== Saccharomyces cerevisiae YCL042W (Putative uncharacterized protein YCL042W) ==

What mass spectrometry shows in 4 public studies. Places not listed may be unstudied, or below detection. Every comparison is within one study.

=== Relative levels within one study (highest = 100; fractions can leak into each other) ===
fractions of cultured cells: 100 kDa filter retentate 100, 50 kDa filter retentate 65, 30 kDa filter retentate 31

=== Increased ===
desiccated and rehydrated soluble fraction vs total lysate [clarified lysate of Saccharomyces cerevisiae BY4742 cells from log-phase culture]: 1.8-fold (n=3)
oleate vs glucose as carbon source [whole cells of Saccharomyces cerevisiae strain BY4741]: 3-fold (n=4)

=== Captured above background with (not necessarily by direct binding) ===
His-Hsc82 pull-down vs untagged strain pull-down [cobalt-affinity pull-downs from UV-irradiated Saccharomyces cerevisiae W303 cells]: quantified only in His-Hsc82 WT (n=3)
His-Hsp90-Bpa pull-down vs untagged strain pull-down [cobalt-affinity pull-downs from UV-irradiated Saccharomyces cerevisiae W303 cells]: quantified only in Hsp90-Bpa (n=3)